Homo sapiens USP36 – Ubiquitin carboxyl-terminal hydrolase 36 (entries 1 to 240 of 480)

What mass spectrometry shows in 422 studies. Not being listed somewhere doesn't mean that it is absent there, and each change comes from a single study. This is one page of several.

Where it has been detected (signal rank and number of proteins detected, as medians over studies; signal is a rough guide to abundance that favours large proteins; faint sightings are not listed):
  D283 Med cells; no. 590 of 9600 (1 study)
  CuFi-5 cells; no. 660 of 3700 (1 study)
  JJN-3 cells; no. 1200 of 8400 (1 study)
  NALM-6 cells; no. 1400 of 8100 (1 study)
  KCNR cells; no. 1500 of 8700 (1 study)
  MelJuSo cells; no. 1300 of 6700 (1 study)
  NCI-H929 cells; no. 1500 of 8500 (1 study)
  MEL202 R625G-DEG cells; no. 1600 of 7900 (1 study)
  soleus muscle; no. 1300 of 5800 (1 study)
  CHP-212 cells; no. 790 of 1900 (1 study)
  Merkel cell carcinoma xenograft tumor (Homo sapiens with Mus musculus); no. 1900 of 11000 (1 study)
  Flp-In T-REx 293 cells; no. 1700 of 8300 (1 study)
  OCI-Ly1 cells; no. 1700 of 7900 (1 study)
  KBM-7 cells; no. 1700 of 7500 (1 study)
  DKFZ-BT66 cells; no. 1500 of 5700 (1 study)
  QBI-293 cells; no. 1700 of 7000 (1 study)
  RC-K8 cells; no. 1900 of 7800 (1 study)
  Mast97 cells; no. 2000 of 8700 (1 study)
  SK-BR-3 cells; no. 1600 of 5700 (2 studies, 1300 to 2000)
  MAST109 cells; no. 2000 of 8700 (1 study)
  HT-1080 cells; no. 2100 of 8500 (2 studies, 1700 to 2400)
  intracellular in epithelial cells (Pseudomonas aeruginosa with Homo sapiens); no. 1500 of 4200 (1 study)
  Huh7 cells (Homo sapiens with MERS coronavirus); no. 2000 of 6900 (1 study)
  CD4+ T cells; no. 1800 of 5200 (2 studies, 1700 to 1800)
  embryoid bodies; no. 2100 of 7200 (1 study)
  SW1990 cells; no. 2100 of 7000 (1 study)
  BE(2)-C cells; no. 2200 of 7400 (1 study)
  DKFZ-BT40 cells; no. 1900 of 5600 (1 study)
  RKO cells; no. 2100 of 6500 (6 studies, 1200 to 3000)
  BT-20 cells; no. 2400 of 8100 (1 study)
  embryonic stem cells; no. 2400 of 8000 (4 studies, 2300 to 2600)
  A549-ACE2 cells (Homo sapiens with Severe acute respiratory syndrome coronavirus 2); no. 2200 of 6300 (1 study)
  HL-60 cells; no. 2100 of 5700 (3 studies, 1900 to 3200)
  JeKo-1 cells; no. 2100 of 5500 (1 study)
  fibroblasts (Homo sapiens with Human betaherpesvirus 5); no. 2300 of 6900 (1 study)
  LS180 cells; no. 2900 of 11000 (1 study)
  skeletal muscle fibers; no. 1600 of 3200 (1 study)
  A549-ACE2 cells; no. 2300 of 6300 (1 study)
  MDA-MB-231-LM2 cells; no. 2100 of 5600 (1 study)
  T2 cells; no. 2000 of 4700 (1 study)
  RCC4 cells; no. 2300 of 6300 (1 study)
  Ramos cells; no. 2400 of 6700 (2 studies, 1800 to 3000)
  LM2 cells; no. 2600 of 7400 (1 study)
  PEO1 cells; no. 2400 of 6300 (1 study)
  mesenchymal stem cells; no. 2500 of 6900 (2 studies, 2400 to 2600)
  293T cells; no. 2700 of 7600 (1 study)
  293T cells (Homo sapiens with Severe acute respiratory syndrome coronavirus 2); no. 2700 of 7600 (1 study)
  KYSE-270 cells; no. 2800 of 8300 (1 study)
  SUM159PT cells; no. 2500 of 6400 (3 studies, 1400 to 2700)
  MM.1S cells; no. 2500 of 6400 (4 studies, 1500 to 4000)
  Huh7 cells (Homo sapiens with Severe acute respiratory syndrome coronavirus 2); no. 2700 of 7600 (1 study)
  SU.86.86 cells; no. 2800 of 7900 (1 study)
  MDA-MB-468 cells; no. 2600 of 6700 (3 studies, 2200 to 3500)
  MDA-MB-231 cells; no. 2500 of 6200 (12 studies, middle half 2000 to 3500)
  MD55A3 cells; no. 2800 of 7700 (1 study)
  HCT116 cells; no. 2600 of 6500 (20 studies, middle half 2100 to 3300)
  1321N1 cells; no. 3300 of 11000 (1 study)
  U2OS cells; no. 2700 of 7000 (10 studies, middle half 2400 to 4300)
  OVCAR-8 cells; no. 2700 of 6600 (1 study)
  22Rv1 cells; no. 2300 of 5000 (4 studies, 2000 to 2500)
  LP-1 cells; no. 3000 of 8100 (1 study)
  SIG-M5 cells; no. 2600 of 5800 (1 study)
  pancreatic cancer cells; no. 2600 of 5900 (2 studies, 1800 to 3400)
  A549 cells (Homo sapiens with Influenza A virus); no. 3200 of 8800 (2 studies, 2000 to 4300)
  osteosarcoma cells; no. 2800 of 7100 (1 study)
  HMy2.C1R cells; no. 3000 of 7700 (1 study)
  GP2d cells; no. 2700 of 6200 (1 study)
  SaOS-2 cells; no. 2500 of 5400 (2 studies, 1400 to 3600)
  CD8+ T cells; no. 1700 of 2600 (1 study)
  SK-MEL-28 cells; no. 3600 of 11000 (1 study)
  HEK293T cells (Homo sapiens with Severe acute respiratory syndrome coronavirus 2); no. 2500 of 5200 (1 study)
  HT-29 cells; no. 3000 of 7500 (5 studies, 1500 to 5800)
  HEK293 cells; no. 3000 of 7100 (28 studies, middle half 2100 to 3500)
  CD4+ CAR-T cells; no. 2500 of 5100 (1 study)
  LPS141 cells; no. 2900 of 6600 (1 study)
  OV231 cells; no. 3000 of 7200 (1 study)
  SH-SY5Y cells; no. 3300 of 8700 (7 studies, 1900 to 5200)
  SW620 cells; no. 2900 of 6800 (3 studies, 2500 to 2900)
  SF188 cells; no. 1900 of 2800 (1 study)
  PC-3 cells; no. 3000 of 7200 (6 studies, 2500 to 5600)
  MIA PaCa-2 cells; no. 2800 of 6100 (7 studies, 1800 to 3600)
  Hs 578T cells; no. 2700 of 5500 (1 study)
  SNU-423 cells; no. 2900 of 6600 (1 study)
  TIG-3 cells; no. 3000 of 6700 (1 study)
  Ishikawa cells; no. 3000 of 6800 (1 study)
  A431 cells; no. 3200 of 8000 (2 studies, 2500 to 4000)
  foreskin fibroblasts; no. 3100 of 7200 (1 study)
  NCI-H1568 cells; no. 3100 of 7200 (1 study)
  RS4;11 cells; no. 2800 of 5800 (1 study)
  U-937 cells; no. 2900 of 6100 (4 studies, 1400 to 3700)
  colorectal cancer organoids; no. 2900 of 6200 (1 study)
  SK-N-BE(2) cells (Homo sapiens with Human alphaherpesvirus 3); no. 2800 of 5600 (1 study)
  OMM2.3 cells; no. 2100 of 3300 (1 study)
  tumor pericytes; no. 2800 of 5600 (1 study)
  Kasumi-1 cells; no. 2500 of 4500 (3 studies, 1500 to 2800)
  cultured cancer cells; no. 3400 of 8300 (1 study)
  ME-1 cells; no. 2800 of 5800 (1 study)
  PLB-985 cells; no. 2900 of 5900 (1 study)
  BLM cells; no. 3300 of 7700 (1 study)
  Jurkat cells; no. 3300 of 7500 (9 studies, middle half 2900 to 3700)
  HaCaT cells (Homo sapiens with Human alphaherpesvirus 1); no. 2900 of 5800 (1 study)
  HAP1 cells; no. 3200 of 7200 (8 studies, middle half 2400 to 4700)
  kidney tubular epithelial cells; no. 3700 of 9200 (1 study)
  VCaP cells; no. 3200 of 7100 (1 study)
  N/TERT-1 keratinocytes; no. 3200 of 6900 (1 study)
  T-ALL cells; no. 3300 of 7500 (1 study)
  HepG2 cells; no. 3400 of 7700 (13 studies, middle half 2800 to 4100)
  KG-1 cells; no. 3000 of 6000 (1 study)
  CD34+ hematopoietic stem/progenitor cells; no. 3200 of 7000 (1 study)
  K562 cells; no. 3200 of 7000 (15 studies, middle half 2000 to 3700)
  SEM cells; no. 3500 of 8100 (1 study)
  TEX cells; no. 3200 of 6800 (1 study)
  143B cells; no. 2600 of 4500 (1 study)
  LM3 cells; no. 2800 of 5300 (1 study)
  HEK293T cells; no. 3300 of 7300 (17 studies, middle half 2400 to 3900)
  KMS-34 cells; no. 2700 of 4700 (1 study)
  SW480 cells; no. 3400 of 7400 (6 studies, 2400 to 5200)
  osteoblasts; no. 3300 of 7100 (1 study)
  K029A cells; no. 3200 of 6600 (1 study)
  HCCLM3 cells; no. 3000 of 5800 (1 study)
  liver metastasis; no. 3300 of 7000 (1 study)
  KM12L4a cells; no. 3000 of 5600 (1 study)
  OCI-AML2 cells; no. 2900 of 5200 (2 studies, 2200 to 3600)
  induced pluripotent stem cells; no. 3500 of 7700 (12 studies, middle half 3300 to 4800)
  PSN1 cells; no. 3800 of 8900 (1 study)
  T-REx-293 cells; no. 3400 of 7100 (2 studies)
  MCF-7 cells; no. 3500 of 7600 (12 studies, middle half 2800 to 4400)
  Calu-3 cells; no. 3500 of 7400 (1 study)
  MCF7 and T47D cells; no. 3500 of 7400 (1 study)
  fibroblasts; no. 3500 of 7300 (3 studies, 3200 to 3700)
  PL-21 cells; no. 3100 of 5700 (1 study)
  451Lu cells; no. 2600 of 4000 (1 study)
  MM6 cells; no. 3200 of 5900 (1 study)
  Flp-In 293 cells; no. 3600 of 7700 (1 study)
  Huh7 cells; no. 3600 of 7600 (7 studies, 2100 to 5600)
  trophectoderm-like cells; no. 3900 of 8600 (1 study)
  OCI-AML3 cells; no. 2800 of 4500 (2 studies, 1900 to 3700)
  Mono-Mac-6 cells; no. 3300 of 6000 (1 study)
  HEL cells; no. 3100 of 5500 (1 study)
  HaCaT cells; no. 3900 of 8400 (3 studies, 2900 to 6300)
  cancer cell lines; no. 3500 of 6900 (2 studies, 2900 to 4200)
  NB1 cells; no. 3900 of 8300 (2 studies, 1800 to 6000)
  cultured breast cell line; no. 3600 of 6900 (1 study)
  prostate cancer cells; no. 4200 of 9600 (1 study)
  A549 cells (Homo sapiens with Severe acute respiratory syndrome coronavirus 2); no. 3300 of 6000 (2 studies, 2900 to 3700)
  THP-1 cells; no. 3400 of 6100 (7 studies, 2800 to 4000)
  H460 cells; no. 3000 of 4800 (2 studies, 2000 to 3900)
  A549 cells (Homo sapiens with Human adenovirus C serotype 5); no. 3200 of 5600 (1 study)
  HMC3 cells; no. 3900 of 8100 (2 studies, 3200 to 4600)
  BeWo b30 cells; no. 2700 of 4000 (1 study)
  RPMI-8226 cells; no. 3400 of 6200 (2 studies, 3100 to 3700)
  Ewing sarcoma cells; no. 3700 of 7300 (1 study)
  SK-MEL-147 cells; no. 3900 of 8000 (1 study)
  HFFF2 cells (Homo sapiens with Human betaherpesvirus 5); no. 3600 of 6800 (1 study)
  VL-17A cells; no. 3400 of 6100 (1 study)
  bone marrow mesenchymal stem cells; no. 3600 of 7100 (1 study)
  SCaBER cells; no. 3200 of 5400 (1 study)
  HLE-B3 cells; no. 3000 of 4600 (1 study)
  KM12 cells; no. 3600 of 6700 (1 study)
  iPSC-derived cardiomyocytes; no. 4600 of 11000 (1 study)
  cerebral organoids; no. 3400 of 6100 (1 study)
  Hep3B2.1-7 cells; no. 3600 of 6600 (1 study)
  LNCaP cells; no. 3500 of 6300 (1 study)
  fibroblasts (Homo sapiens with Murine respirovirus); no. 3800 of 7300 (1 study)
  Huh7 cells (Homo sapiens with SARS coronavirus); no. 3600 of 6500 (1 study)
  SKM-1 cells; no. 3400 of 6000 (1 study)
  U1 cells (Homo sapiens with Human immunodeficiency virus 1); no. 3600 of 6400 (1 study)
  naive pluripotent stem cells; no. 2900 of 4300 (1 study)
  Burkitt lymphoma tumor; no. 3100 of 4900 (1 study)
  Calu-3 cells (Homo sapiens with Severe acute respiratory syndrome coronavirus 2); no. 3900 of 7400 (2 studies, 3800 to 3900)
  A375 cells; no. 3900 of 7400 (6 studies, 2600 to 5000)
  OE33 cells; no. 3300 of 5500 (1 study)
  giant cell tumor of bone cells; no. 3800 of 7000 (1 study)
  A-498 cells; no. 3900 of 7400 (1 study)
  HFFF-TERT fibroblasts (Homo sapiens with Human betaherpesvirus 5); no. 3800 of 7000 (2 studies, 3600 to 3900)
  A549 cells; no. 3900 of 7300 (14 studies, middle half 3000 to 4700)
  EOL-1 cells; no. 3500 of 5900 (1 study)
  SD-1 cells; no. 3400 of 5700 (1 study)
  UM-UC-3 cells; no. 3300 of 5200 (1 study)
  SW1463 cells; no. 4300 of 8600 (1 study)
  KM12SM cells; no. 3800 of 6700 (1 study)
  Caco-2 cells; no. 4000 of 7400 (1 study)
  MFM223 and MDA-MB-231 cells; no. 3900 of 6900 (1 study)
  PANC-1 cells; no. 3900 of 7200 (4 studies, 1000 to 5300)
  UT-7 cells; no. 3600 of 5900 (1 study)
  Caco-2 cells (Homo sapiens with Severe acute respiratory syndrome coronavirus 2); no. 4000 of 7400 (1 study)
  MOLT-4 cells; no. 3600 of 6100 (1 study)
  T47D cells; no. 3700 of 6200 (2 studies, 2600 to 4700)
  SK-N-BE(2) cells; no. 3800 of 6600 (2 studies, 2500 to 5100)
  EBC-1 cells; no. 4000 of 7100 (1 study)
  GAMG cells; no. 3900 of 7000 (2 studies, 3700 to 4200)
  AML cells; no. 3700 of 6000 (3 studies, 2200 to 3700)
  NB4 cells; no. 3700 of 6000 (1 study)
  HPAC cells; no. 3700 of 6100 (1 study)
  KM12C cells; no. 3900 of 6800 (1 study)
  HFFF2 cells; no. 3900 of 6700 (1 study)
  choroid plexus organoids; no. 3800 of 6300 (1 study)
  DLD-1 cells; no. 4600 of 9300 (2 studies, 4100 to 5100)
  OVCAR-3 cells; no. 4500 of 8700 (2 studies, 3600 to 5400)
  lymphoma cell lines; no. 4600 of 9100 (1 study)
  KG-1a cells; no. 3700 of 6000 (1 study)
  NCI-H2030 cells; no. 3600 of 5600 (2 studies, 3300 to 3900)
  OPM-2 cells; no. 4400 of 8100 (1 study)
  U-87 MG cells; no. 4300 of 7900 (2 studies, 4100 to 4500)
  MV4-11 cells; no. 4200 of 7400 (3 studies, 4000 to 5600)
  luminal progenitor cells; no. 3700 of 5800 (1 study)
  LS1034 cells; no. 4400 of 7900 (1 study)
  T cells; no. 3600 of 5400 (1 study)
  HEL92.1.7 cells; no. 3800 of 5800 (1 study)
  OCI-AML5 cells; no. 3800 of 5900 (1 study)
  HUVEC-CS cells; no. 3800 of 5900 (1 study)
  glioblastoma cells; no. 4200 of 7200 (1 study)
  T24 cells; no. 4400 of 7700 (2 studies, 2300 to 6600)
  NCI-H1975 cells; no. 4500 of 7900 (1 study)
  glioma stem cells; no. 4800 of 8500 (2 studies, 4700 to 4900)
  1BR3-hTERT cells; no. 4500 of 7400 (1 study)
  A673 cells; no. 4200 of 6300 (1 study)
  germinal vesicle oocytes; no. 4100 of 6000 (1 study)
  bone marrow plasma cells; no. 4100 of 5900 (1 study)
  BT-549 cells; no. 4600 of 7500 (1 study)
  WM239A cells; no. 4500 of 7200 (1 study)
  renal proximal tubular epithelial cells (Homo sapiens with BK polyomavirus); no. 4600 of 7500 (1 study)
  2-cell embryo; no. 4200 of 6100 (1 study)
  liver sinusoidal endothelial cells; no. 4400 of 6800 (1 study)
  MCF10A cells; no. 4600 of 7200 (3 studies, 2500 to 6000)
  LS174T cells; no. 4200 of 6000 (1 study)
  renal proximal tubular epithelial cells; no. 4700 of 7500 (1 study)
  hTERT RPE-1 cells; no. 4800 of 7800 (2 studies, 4700 to 4900)
  A549 cells (Homo sapiens with Simian adenovirus Y25 with Severe acute respiratory syndrome coronavirus 2); no. 4300 of 6400 (1 study)
  urothelial cells (Homo sapiens with BK polyomavirus); no. 4700 of 7500 (1 study)
  ARPE-19 cells; no. 4900 of 8300 (1 study)
  iPSC-derived cardiac cells; no. 4500 of 6800 (1 study)
  MEG-01 cells; no. 4700 of 7300 (2 studies, 4300 to 5000)
  HEK293 Flp-In cells; no. 5000 of 8400 (1 study)
  urothelial cells; no. 4700 of 7500 (1 study)
  BT-474 cells; no. 4800 of 7700 (2 studies, 3300 to 6300)
  H441 cells; no. 4800 of 7600 (1 study)
  proximal tubular epithelial cells; no. 4400 of 6400 (1 study)
  A2780 cells; no. 4900 of 7600 (2 studies, 4600 to 5100)
  OV81.2 cells; no. 4700 of 7200 (1 study)